## NCU01257, Uncharacterized protein, Neurospora crassa

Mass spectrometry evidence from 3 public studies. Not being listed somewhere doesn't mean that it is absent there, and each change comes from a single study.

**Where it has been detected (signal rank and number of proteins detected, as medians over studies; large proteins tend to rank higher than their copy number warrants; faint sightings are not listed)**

mycelium: no. 1500 of 3600 (1 study)
cultured cells: no. 1400 of 3200 (2 studies, 1200 to 1700)
conidia: no. 1800 of 3600 (1 study)